# Gallus gallus XRN1 (Uncharacterized protein)

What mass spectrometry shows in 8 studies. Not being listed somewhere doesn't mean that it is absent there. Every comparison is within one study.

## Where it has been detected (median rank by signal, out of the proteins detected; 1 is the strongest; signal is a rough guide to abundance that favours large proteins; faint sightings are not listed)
- bursa of Fabricius (Gallus gallus with Reticuloendotheliosis virus); no. 830 of 5600 (1 study)
- chondrogenic micromass culture; no. 1400 of 5900 (1 study)
- DT40 cells; no. 1900 of 5100 (2 studies, 1400 to 2400)
- midbrain; no. 3100 of 5800 (1 study)
- liver; no. 3400 of 5300 (1 study)
- brain; no. 4100 of 6300 (1 study)

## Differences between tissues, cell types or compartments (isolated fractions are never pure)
- Gallus gallus embryo cells; migrasomes (collagen) vs cell body: 1.3× lower (n=3)
- Gallus gallus embryo cells; migrasomes (trypsin) vs cell body: 1.4× lower (n=2)